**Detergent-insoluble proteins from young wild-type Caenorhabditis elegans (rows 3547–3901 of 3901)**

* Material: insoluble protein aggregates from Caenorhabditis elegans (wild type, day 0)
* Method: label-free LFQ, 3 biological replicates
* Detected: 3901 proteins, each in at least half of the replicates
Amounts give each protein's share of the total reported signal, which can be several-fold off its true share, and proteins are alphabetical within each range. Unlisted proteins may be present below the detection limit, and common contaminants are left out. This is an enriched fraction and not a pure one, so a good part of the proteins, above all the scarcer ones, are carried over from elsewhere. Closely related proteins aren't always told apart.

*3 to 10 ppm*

| gene name | accession | protein |
| --- | --- | --- |
| 3E324 | G5EEZ4 | WD repeat-containing protein 55 |
| aakb-1 | Q9XUY2 | 5'-AMP-activated protein kinase subunit beta-1 |
| acl-11 | Q95R12 | Phospholipid/glycerol acyltransferase domain-containing protein |
| acs-10 | O02200 | Fatty Acid CoA Synthetase family |
| afmd-2 | O62460 | Alpha/beta hydrolase fold-3 domain-containing protein |
| aka-1 | Q18930 | A kinase anchor protein |
| akt-2 | Q9XTG7 | Serine/threonine-protein kinase akt-2 |
| amt-1 | P54145 | Putative ammonium transporter 1 |
| anat-1 | G4S185 | N-acetyltransferase domain-containing protein |
| apc-17 | Q17883 | Anaphase-promoting complex subunit 1 |
| apc-2 | P34514 | Anaphase-promoting complex subunit 2 |
| aps-2 | Q19123 | AP complex subunit sigma |
| aqp-1 | Q19949 | Aquaporin |
| arf-6 | Q9U2S4 | ADP-ribosylation factor 6 |
| atg-16.1 | Q19124 | Autophagic-related protein 16.1 |
| bcs-1 | Q20755 | Mitochondrial chaperone BCS1 |
| C06A1.3 | P48458 | Putative serine/threonine-protein phosphatase C06A1.3 |
| C17H12.8 | O45078 | CUB-like domain-containing protein |
| C24B9.3 | O76430 | VWFA domain-containing protein |
| C26E6.12 | Q95QU5 | OBG-type G domain-containing protein |
| C27F2.9 | Q95QU1 | JmjC domain-containing protein |
| C29F3.7 | O17616 | CUB-like domain-containing protein |
| C31H2.4 | Q18347 | Putative protein C31H2.4 |
| C44B7.7 | Q18596 | gamma-glutamylcyclotransferase |
| C45B2.6 | Q95YD2 | phospholipase A2 |
| C46A5.6 | Q18650 | Uncharacterized protein |
| C46C11.3 | Q966P3 | Integral membrane protein |
| C46C2.5 | Q9U3M0 | DUF19 domain-containing protein |
| C47G2.3 | Q9NAQ9 | Mitochondrial import inner membrane translocase subunit tim-22 |
| C49A1.10 | O45310 | MARVEL domain-containing protein |
| C50B6.7 | P91982 | Alpha-amylase |
| C50F4.1 | Q18739 | CHK kinase-like domain-containing protein |
| C53A5.17 | A8WHT1 | tRNA (guanine(37)-N(1))-methyltransferase |
| C53B4.3 | Q18797 | Major facilitator superfamily (MFS) profile domain-containing protein |
| C55A6.12 | Q5FC47 | THAP4-like heme-binding beta-barrel domain-containing protein |
| cam-1 | G5EGK5 | Tyrosine-protein kinase receptor cam-1 |
| catp-4 | G5EFV6 | Sodium/potassium-transporting ATPase subunit alpha |
| cdc-14 | P81299 | Tyrosine-protein phosphatase cdc-14 |
| cdf-1 | Q95QW4 | Cation diffusion facilitator family protein 1 |
| cec-10 | Q9N4L7 | Chromo domain-containing protein |
| cec-8 | Q95XW8 | Chromo domain-containing protein |
| CELE_D2045.9 | Q18989 | Glycosyltransferase 25 family member |
| CELE_D2063.1 | Q9UAT1 | alcohol dehydrogenase |
| CELE_F07A11.4 | Q19132 | Ubiquitin carboxyl-terminal hydrolase |
| CELE_F07H5.10 | Q19174 | Decapping nuclease |
| CELE_F13G3.7 | Q5FC59 | SLC (SoLute Carrier) homolog |
| CELE_F17H10.1 | G5ECN2 | GPI inositol-deacylase |
| CELE_F23F1.5 | O17066 | Snurportin-1 |
| CELE_F23F1.6 | O17069 | Cationic amino acid transporter C-terminal domain-containing protein |
| CELE_F23H11.4 | H2KZV4 | Rho-GAP domain-containing protein |
| CELE_F33A8.4 | O62214 | CTCHY-type domain-containing protein |
| CELE_F36A2.2 | Q9XVN8 | tRNA-dihydrouridine(16/17) synthase [NAD(P)(+)] |
| CELE_F46B6.4 | Q20446 | Hflx-type G domain-containing protein |
| CELE_F48A11.4 | O17369 | F-box associated domain-containing protein |
| CELE_F52C12.6 | B5WWL2 | non-specific serine/threonine protein kinase |
| CELE_F53H1.4 | Q86MG4 | PHD-type domain-containing protein |
| CELE_F56A8.5 | O45576 | F-box domain-containing protein |
| CELE_H20J04.6 | Q9N5M3 | Transmembrane protein 222 |
| CELE_K08C9.2 | Q9XUT6 | DUF1176 domain-containing protein |
| CELE_K09E4.3 | Q9NAP7 | Arginine-hydroxylase NDUFAF5, mitochondrial |
| CELE_K10C3.4 | O45665 | Transmembrane protein 98 |
| CELE_M01E5.2 | O45691 | Mitochondrial ribosome-associated GTPase 2 |
| CELE_M01G5.1 | O76686 | Casc1_N domain-containing protein |
| CELE_M01H9.3 | H2L0G8 | Expressed conserved protein |
| CELE_M04F3.4 | Q95Y96 | EF-hand domain-containing protein |
| CELE_M05D6.5 | B7WN91 | HIG1 domain-containing protein |
| CELE_R07E4.5 | Q21816 | VWFA domain-containing protein |
| CELE_R07E5.7 | Q21821 | Uncharacterized protein |
| CELE_R74.2 | Q22029 | FIP (Fungus-Induced Protein) Related |
| CELE_T01H3.2 | Q22088 | Peroxin/Ferlin domain-containing protein |
| CELE_T14B4.3 | Q22482 | VWFA domain-containing protein |
| CELE_T20B5.2 | Q22600 | Uncharacterized protein |
| CELE_W09B6.4 | H2L0M1 | Elongator complex protein 5 |
| CELE_Y105E8A.2 | Q9NF22 | Endoplasmic reticulum lectin 1 |
| CELE_Y108G3AL.2 | Q95Y35 | Pre-mRNA-splicing factor 38 |
| CELE_Y24F12A.1 | N1NTK1 | Deoxyribonuclease TATDN2 |
| CELE_Y34D9A.3 | V6CKN5 | TPR_REGION domain-containing protein |
| CELE_Y38C1AA.1 | Q8MXT2 | Phospholipid/glycerol acyltransferase domain-containing protein |
| CELE_Y48G8AL.13 | W6RR25 | TLC domain-containing protein |
| CELE_Y50D7A.10 | Q8IAA5 | ADF-H domain-containing protein |
| CELE_Y52B11A.3 | Q7Z1J7 | Cytochrome-b5 reductase |
| CELE_Y66D12A.10 | Q95Q05 | MITD1 C-terminal phospholipase D-like domain-containing protein |
| CELE_Y92H12A.2 | Q9BKW4 | HECT-type E3 ubiquitin transferase |
| CELE_Y92H12BL.7 | A0A5S9MQG4 | Rho-GAP domain-containing protein |
| CELE_ZC204.12 | P91544 | MATH domain-containing protein |
| CELE_ZC506.1 | Q09641 | alpha-1,2-Mannosidase |
| CELE_ZK856.7 | Q23642 | Secreted protein |
| cfim-2 | C1P629 | RRM domain-containing protein |
| chat-1 | H2L0H3 | CDC50 family protein chat-1 |
| chhy-1 | G5ECE8 | Chondroitin hydrolase |
| chk-1 | Q9N3Z3 | Serine/threonine-protein kinase chk-1 |
| cka-2 | Q22942 | Choline kinase A2 |
| cku-70 | Q9U2D2 | Ku domain-containing protein |
| cku-80 | Q21829 | ATP-dependent DNA helicase II subunit 2 |
| cnt-1 | Q9XXH8 | Arf-GAP with ANK repeat and PH domain-containing protein cnt-1 |
| coa-1 | U4PE35 | Cytochrome Oxidase Assembly subunits |
| cox-10 | K8ES01 | Protoheme IX farnesyltransferase, mitochondrial |
| cpf-2 | O45577 | RRM domain-containing protein |
| cpsf-1 | Q9N4C2 | Probable cleavage and polyadenylation specificity factor subunit 1 |
| cpz-2 | P92005 | cathepsin X |
| crls-1 | O01916 | Cardiolipin synthase (CMP-forming) |
| csk-1 | G5ECJ6 | Tyrosine-protein kinase csk-1 |
| ctsa-3.1 | P52716 | Serine carboxypeptidase ctsa-3.1 |
| daf-36 | Q17938 | Cholesterol 7-desaturase |
| dct-6 | Q09313 | Protein dct-6 |
| dgk-2 | Q7Z2A0 | Diacylglycerol kinase |
| dhps-1 | Q9XXJ0 | Deoxyhypusine synthase |
| dkf-1 | Q9XUJ7 | Serine/threonine-protein kinase dkf-1 |
| dlc-2 | Q21557 | Probable dynein light chain 2, cytoplasmic |
| dnj-17 | O62360 | DnaJ homolog subfamily C member 21 |
| dod-23 | Q20615 | Downstream Of DAF-16 (Regulated by DAF-16) |
| dpy-10 | P35800 | Cuticle collagen dpy-10 |
| egl-10 | P49809 | Regulator of G-protein signaling egl-10 |
| erh-1 | Q22640 | Enhancer of rudimentary homolog |
| F11A10.5 | Q19337 | Protein ST7 homolog |
| F33H2.3 | O62220 | Acidic leucine-rich nuclear phosphoprotein 32-related protein 1 |
| F56F10.1 | P90893 | Putative serine protease F56F10.1 |
| faah-3 | O45089 | Amidase domain-containing protein |
| fbf-1 | Q9N5M6 | Fem-3 mRNA-binding factor 1 |
| fbxl-4 | H2KZV2 | F-box domain-containing protein |
| fem-1 | P17221 | Sex-determining protein fem-1 |
| fkb-3 | O16309 | Peptidyl-prolyl cis-trans isomerase |
| fnci-1 | Q7Z151 | FANCI helical domain-containing protein |
| fnip-2 | H2L0I9 | UDENN FNIP1/2-type domain-containing protein |
| frm-2 | Q9GP93 | Moesin/ezrin/radixin homolog 1 |
| fut-8 | G5EFE7 | Alpha-(1,6)-fucosyltransferase |
| gba-3 | G5ECR8 | Putative glucosylceramidase 3 |
| gbh-1 | Q19000 | Probable gamma-butyrobetaine dioxygenase |
| gcn-2 | D0Z5N4 | Eukaryotic translation initiation factor 2-alpha kinase gcn-2 |
| gem-4 | Q22422 | Nicotinic receptor-associated protein 1 |
| ges-1 | Q04457 | Gut esterase 1 |
| gldi-11 | Q23525 | SURF6 homolog gldi-11 |
| gln-2 | P34497 | Probable glutamine synthetase |
| glrx-22 | Q3Y400 | Glutaredoxin domain-containing protein |
| glt-4 | Q22682 | Putative sodium-dependent excitatory amino acid transporter glt-4 |
| gop-1 | P46578 | Protein CLEC16A homolog |
| grd-1 | Q21835 | Ground-like domain-containing protein |
| grk-1 | Q09537 | G protein-coupled receptor kinase 1 |
| gst-6 | P91252 | Probable glutathione S-transferase 6 |
| gtf-2f2 | Q8MYM8 | General transcription factor IIF subunit 2 |
| gtf-2H5 | Q9N390 | General transcription and DNA repair factor IIH subunit TFB5 |
| haf-7 | Q9U275 | HAlF transporter (PGP related) |
| hint-3 | Q18227 | Adenosine 5'-monophosphoramidase HINT3 |
| hpo-10 | Q8I7L2 | SAC3/GANP/THP3 conserved domain-containing protein |
| hsp-16.1 | P34696 | Heat shock protein Hsp-16.1/Hsp-16.11 |
| hum-6 | P91443 | Unconventional myosin heavy chain 6 |
| iglr-2 | P34595 | Immunoglobulin domain and leucine-rich repeat-containing protein 2 |
| ima-1 | Q22560 | Importin subunit alpha-1 |
| imp-3 | Q18408 | IntraMembrane Protease (IMPAS) family |
| ints-11 | Q9U3K2 | Integrator complex subunit 11 |
| ints-2 | Q23271 | INTegrator complex Subunit homolog |
| inx-22 | Q9N3R5 | Innexin |
| itsn-1 | Q9U2T9 | Intersectin-1 |
| kin-29 | Q21017 | Serine/threonine-protein kinase kin-29 |
| kola-5 | A0A0K3ARI2 | EGF-like domain-containing protein |
| lact-3 | Q21569 | Beta-lactamase-related domain-containing protein |
| lin-10 | O17583 | Protein lin-10 |
| lipl-7 | O17766 | Lipase |
| lmtr-3 | Q8WQG5 | Late endosomal/lysosomal adaptor and MAPK and MTOR activator 5 |
| lys-2 | O62416 | Lysozyme-like protein 2 |
| maa-1 | Q9XTZ5 | ACB domain-containing protein |
| mak-1 | Q21360 | MAP kinase-activated protein kinase mak-1 |
| mbk-1 | Q8WQL7 | Dual specificity tyrosine-phosphorylation-regulated kinase mbk-1 |
| mct-5 | Q22109 | Major facilitator superfamily (MFS) profile domain-containing protein |
| mdt-6 | Q9N337 | Mediator of RNA polymerase II transcription subunit 6 |
| mfn-1 | Q23125 | Mitoferrin |
| mip-1 | Q18509 | HTH OST-type domain-containing protein |
| mlc-7 | Q69Z12 | EF-hand domain-containing protein |
| mmad-1 | Q9XWC9 | Methylmalonic aciduria and homocystinuria type D homolog, mitochondrial |
| mog-4 | O45244 | Probable pre-mRNA-splicing factor ATP-dependent RNA helicase mog-4 |
| mrt-1 | Q8T3E0 | 5' exonuclease Apollo |
| mvb-12 | Q17687 | Multivesicular body subunit 12A |
| mys-1 | Q9TYU5 | Histone acetyltransferase Tip60 homolog |
| ncam-1 | Q8T3E5 | NCAM (Neural cell adhesion molecule) homolog |
| nol-14 | Q9N3Q9 | Nucleolar protein 14 |
| nstp-10 | Q968A5 | GDP-fucose transporter |
| nuaf-1 | Q18726 | Probable complex I intermediate-associated protein 30, mitochondrial |
| num-1 | Q9XTY6 | Numb-related protein 1 |
| nurf-1 | Q6BER5 | Nucleosome-remodeling factor subunit NURF301-like |
| nyn-2 | Q9NA28 | Zc3h12a-like Ribonuclease NYN domain-containing protein |
| oga-1 | Q1WBU8 | protein O-GlcNAcase |
| par-4 | Q9GN62 | Serine/threonine-protein kinase par-4 |
| parn-2 | Q9NA76 | Target of EGR1 protein 1 |
| pbo-1 | Q9N2Y1 | EF-hand domain-containing protein |
| pei-1 | Q19838 | BTB domain-containing protein |
| pept-2 | Q17758 | Peptide transporter family 2 |
| pgl-2 | P34266 | P granule abnormality protein 2 |
| phm-2 | O62203 | Pharyngeal muscle protein 2 |
| pho-1 | Q19076 | Intestinal acid phosphatase |
| pkc-3 | Q19266 | Protein kinase C-like 3 |
| plpp-1.1 | A0A238ULT2 | Phosphatidic acid phosphatase type 2/haloperoxidase domain-containing protein |
| plx-1 | U4PBW0 | Sema domain-containing protein |
| pmp-3 | Q18843 | ATP-binding cassette sub-family D member 4 |
| pole-2 | Q19196 | Probable DNA polymerase epsilon subunit 2 |
| ppm-1.d | Q95XK4 | PPM-type phosphatase domain-containing protein |
| PRL-1 | G5EG43 |  |
| prmt-6 | O61833 | Methyltransferase domain-containing protein |
| psmd-9 | Q10920 | Probable 26S proteasome non-ATPase regulatory subunit 9 |
| pssy-1 | Q09643 | Phosphatidylserine synthase |
| pxn-2 | G5EG78 | Peroxidasin homolog pxn-2 |
| R08D7.7 | P30646 | Uncharacterized sugar kinase R08D7.7 |
| rba-1 | P90917 | Probable histone-binding protein rba-1 |
| rcan-1 | P53806 | Calcipressin-like protein |
| rpom-1 | Q8WQA3 | DNA-directed RNA polymerase |
| rsf-1 | Q22744 | Ras association domain-containing protein 1 homolog |
| samp-1 | Q22747 | Transmembrane protein 201 homolog |
| san-1 | O02053 | BUB1 N-terminal domain-containing protein |
| sbp-1 | Q9XX00 | Sterol regulatory element binding protein sbp-1 |
| scly-1 | Q19434 | Selenocysteine lyase |
| sec-12 | Q21115 | WD_REPEATS_REGION domain-containing protein |
| sec-16a.2 | A0A4V0IKA6 | Protein transport protein sec16 |
| sel-11 | Q20798 | E3 ubiquitin-protein ligase hrd-1 |
| seld-1 | O62461 | Probable selenide, water dikinase |
| sep-1 | G5ED39 | Separin homolog sep-1 |
| set-30 | Q23084 | MYND-type domain-containing protein |
| skr-2 | G5EDD8 | Skp1-related protein |
| skr-4 | Q9U1Y9 | Skp1-related protein |
| slc-25a42 | Q93717 | Mitochondrial coenzyme A transporter SLC25A42 |
| smc-5 | Q18237 | Structural maintenance of chromosomes protein 5 |
| smr-1 | Q95Y51 | Tudor domain-containing protein |
| snf-11 | G5EF43 | Transporter |
| sor-3 | Q11193 | Sop-2-related protein 3 |
| spd-5 | P91349 | Spindle-defective protein 5 |
| srlf-7 | Q18577 | SXP/RAL-2 family protein Ani s 5-like cation-binding domain-containing protein |
| ssp-16 | P91499 | Sperm-specific class P protein 16 |
| sta-1 | Q9NAD6 | Signal transducer and activator of transcription 1 |
| stau-1 | Q94239 | DRBM domain-containing protein |
| strd-1 | G5ECN5 | STE20-related kinase adapter protein strd-1 |
| such-1 | Q95Q00 | Suppressor of spindle checkpoint defect 1 |
| sup-35 | Q9XWK6 | Regulator of microtubule dynamics protein 1 |
| sut-2 | Q95XU6 | Zinc finger CCCH domain-containing protein 14 |
| T19C3.5 | Q10011 | Uncharacterized protein T19C3.5 |
| tads-1 | O02209 | Replication termination factor 2 |
| tag-225 | Q21265 | Putative metalloproteinase inhibitor tag-225 |
| tag-322 | Q18407 | Uncharacterized protein |
| tbc-3 | O45434 | Rab-GAP TBC domain-containing protein |
| tbcd-1 | Q19493 | Tubulin-specific chaperone D |
| tftc-3 | Q95PV7 | TPR_REGION domain-containing protein |
| tric-1B.2 | Q9NA73 | Trimeric intracellular cation channel type 1B.2 |
| trpp-4 | Q20100 | Trafficking protein particle complex subunit |
| ttb-1 | O16991 | Transcription initiation factor IIB |
| ttll-15 | Q21279 | Probable tubulin polyglutamylase ttll-15 |
| ttr-17 | Q9XWL1 | Transthyretin-like family protein |
| ttr-6 | O17345 | Transthyretin-like family protein |
| txdc-15 | Q18810 | Thioredoxin domain-containing protein |
| ufc-1 | Q03598 | Ubiquitin-fold modifier-conjugating enzyme 1 |
| ugt-16 | G5EGK7 | UDP-glucuronosyltransferase |
| ugt-2 | Q17404 | glucuronosyltransferase |
| ugt-61 | O16276 | UDP-glucuronosyltransferase |
| unc-94 | O01479 | Tropomodulin |
| unc-96 | O76566 | CRE-UNC-96 protein |
| vps-33.1 | P34260 | Vacuolar protein sorting-associated protein 33A |
| vps-52 | G5EFV8 | Vacuolar protein sorting-associated protein 52 homolog |
| W09C3.4 | P91529 | Probable DNA-directed RNA polymerase III subunit RPC6 |
| wdfy-3 | G5EFJ7 | WD repeat and FYVE domain-containing protein 3 |
| wht-7 | H2L028 | ABC transporter domain-containing protein |
| wshc-4 | Q9NA99 | HEPN_LA2681 domain-containing protein |
| wshc-5 | O01858 | WASH complex subunit strumpellin |
| Y62E10A.11 | Q9U1X4 | Putative guanine nucleotide exchange factor MSS4 homolog |
| ZK1098.2 | P34601 | Uncharacterized protein ZK1098.2 |
| zmp-3 | G5EBU3 | Matrix metalloproteinase-C |
| znf-593 | Q9U239 | Zinc finger protein 593 homolog |

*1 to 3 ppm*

| symbol | protein id | description |
| --- | --- | --- |
| abts-2 | G5EGB9 | Anion transporter ABTS-2 |
| ark-1 | G5EBZ8 | Ack-related non-receptor tyrosine kinase |
| B0261.7 | O01442 | Zf-tcix domain-containing protein |
| B0361.3 | Q7JPQ6 | Uncharacterized protein B0361.3 |
| bcmo-2 | Q9TXT9 | Beta,beta-carotene 9',10'-oxygenase |
| C16C10.1 | Q09461 | Uncharacterized mitochondrial carrier C16C10.1 |
| C30F12.5 | H2KZ48 | AbLIM_anchor domain-containing protein |
| C34D4.4 | Q18449 | Uncharacterized Golgi apparatus membrane protein-like protein C34D4.4 |
| C43G2.3 | V6CLJ0 | Methyltransf_21 domain-containing protein |
| C45B2.2 | Q95YC7 | Neuropeptide-Like Protein |
| C55A6.6 | O17721 | DeHydrogenases, Short chain |
| catp-5 | Q21286 | Cation-transporting ATPase catp-5 |
| cdc-6 | P91155 | Cell division control protein |
| cec-4 | Q19972 | Chromo domain-containing protein cec-4 |
| CELE_D1037.1 | Q9TYS1 | Protein SON |
| CELE_F21G4.1 | Q93550 | Solute carrier organic anion transporter family member |
| CELE_F26G5.1 | B1GRK6 | Protein TALPID3 |
| CELE_F44G4.3 | Q20413 | Uncharacterized protein |
| CELE_H20J04.9 | Q4W5T6 | Methyltransferase domain-containing protein |
| CELE_K12D12.5 | G5ED63 | RNase H domain-containing protein |
| CELE_T22F3.2 | H2L010 | Ubiquitin carboxyl-terminal hydrolase 36 |
| CELE_W05H9.2 | Q23178 | Dynein heavy chain 7, axonemal |
| CELE_Y18D10A.11 | Q9XW20 | Dynein regulatory complex subunit 4 |
| CELE_Y54E5B.2 | Q9XWF9 | WD_REPEATS_REGION domain-containing protein |
| CELE_ZK1055.6 | H2KZM0 | Protein F37C4.5 |
| cnnm-3 | A0A131MCZ8 | Metal transporter cnnm-3 |
| cpt-6 | Q23066 | Choline/carnitine acyltransferase domain-containing protein |
| cyp-13A2 | Q27518 | Putative cytochrome P450 CYP13A2 |
| dod-19 | O61874 | IgGFc_binding domain-containing protein |
| ehs-1 | Q9BIF4 | EHS-1 |
| F13E9.13 | Q1NZ26 | Uncharacterized protein F13E9.13, mitochondrial |
| F44E2.3 | P34433 | Uncharacterized protein F44E2.3 |
| fcd-2 | Q9U2H4 | FANCD2 |
| glel-1 | Q9XW62 | RanBD1 domain-containing protein |
| glo-4 | Q5DX34 | X-linked retinitis pigmentosa GTPase regulator homolog |
| gly-13 | Q11068 | Putative alpha-1,3-mannosyl-glycoprotein 2-beta-N-acetylglucosaminyltransferase |
| grp-1 | P34512 | GTP exchange factor for ARFs 1 |
| ham-3 | Q09646 | SWI/SNF chromatin-remodeling accessory subunit 1 |
| ints-9 | Q95ZM2 | Beta-Casp domain-containing protein |
| lgl-1 | G5EEI1 | LGL-1 |
| lin-36 | P34427 | Protein lin-36 |
| lsm-3 | Q9U1W8 | U6 snRNA-associated Sm-like protein LSm3 |
| ltd-1 | G5EF51 | Lim and transglutaminase domain protein ltd-1 |
| mab-31 | Q9N3E2 | Male abnormal protein mab-31 |
| maea-1 | O18188 | E3 ubiquitin-protein transferase MAEA |
| magi-1 | C1P633 | Guanylate kinase |
| magu-4 | S6F5A3 | PDZ domain-containing protein |
| mars-2 | Q8WQA1 | Methionine--tRNA ligase, mitochondrial |
| mbd-2 | G5ECR1 | Methyl-CpG binding protein 2/3 C-terminal domain-containing protein |
| melo-1 | Q9U203 | RRM domain-containing protein |
| mtm-6 | G5ED68 | Phosphatidylinositol-3,5-bisphosphate 3-phosphatase MTMR6 |
| mtrf-1L | O44568 | Probable peptide chain release factor 1, mitochondrial |
| nas-20 | Q22396 | Zinc metalloproteinase nas-20 |
| oac-59 | A3QMB6 | Acyl_transf_3 domain-containing protein |
| pcp-2 | G5EFJ8 | Peptidase S28 |
| pde-4 | Q22000 | Probable 3',5'-cyclic-AMP phosphodiesterase pde-4 |
| pdk-1 | Q9Y1J3 | 3-phosphoinositide-dependent protein kinase 1 |
| pfd-1 | Q17827 | Probable prefoldin subunit 1 |
| pho-5 | Q10944 | Putative acid phosphatase 5 |
| pnn-1 | Q95ZQ5 | Pinin/SDK/MemA protein domain-containing protein |
| ppk-3 | G5ED98 | 1-phosphatidylinositol-3-phosphate 5-kinase |
| Q9TZQ1 | Q9TZQ1 | Protein-tyrosine-phosphatase |
| rbbp-5 | Q09309 | Retinoblastoma-binding protein homolog 5 |
| rfl-1 | Q19360 | NEDD8-activating enzyme E1 catalytic subunit |
| rnp-2 | Q21322 | RRM domain-containing protein |
| rrf-3 | G5EE53 | RNA-directed RNA polymerase |
| rsa-2 | G5EFV3 | Regulator of spindle assembly protein 2 |
| rsy-1 | Q9U252 | Arginine/serine-rich protein PNISR |
| sdz-8 | P90780 | C-factor |
| set-14 | Q09415 | SET domain-containing protein 14 |
| set-16 | G5EGI1 | Histone-lysine N-methyltransferase |
| ska-1 | Q9XWS0 | SKA complex subunit 1 |
| smap-1 | O18181 | Arf-GAP domain-containing protein |
| smc-6 | G5EG17 | Structural maintenance of chromosomes protein 6 homolog smc-6 |
| snx-17 | Q19532 | Sorting nexin-17 homolog |
| sqv-1 | X5M5R6 | UDP-glucuronate decarboxylase |
| sqv-8 | Q09363 | Galactosylgalactosylxylosylprotein 3-beta-glucuronosyltransferase sqv-8 |
| srgp-1 | D3YT53 | Rho-GAP domain-containing protein |
| sun-1 | Q20924 | Sun domain-containing protein 1 |
| sym-1 | G5EFP4 | Leucine-rich repeat-containing protein let-4 |
| syx-18 | O76413 | t-SNARE coiled-coil homology domain-containing protein |
| tag-72 | Q9XVS1 | mRNA cap guanine-N(7) methyltransferase |
| tbce-1 | Q20068 | Tubulin-specific chaperone E |
| tir-1 | Q86DA5 | NAD(+) hydrolase tir-1 |
| toe-2 | H2KZH5 | Target of ERK kinase mpk-1 |
| ttbk-4 | Q23103 | non-specific serine/threonine protein kinase |
| ugtp-1 | Q02334 | UDP-galactose translocator 1 |
| unc-57 | B1V8A0 | Endophilin-A homolog |
| urm-1 | B3CKG1 | Ubiquitin-related modifier 1 homolog |
| wee-1.3 | O18209 | Membrane-associated tyrosine- and threonine-specific cdc2-inhibitory kinase wee-1.3 |
| wsp-1 | Q17795 | CRIB domain-containing protein |
| xnd-1 | O45134 | X chromosome NonDisjunction factor |
| Y17G7B.18 | Q9U2R0 | Probable RNA methyltransferase Y17G7B.18 |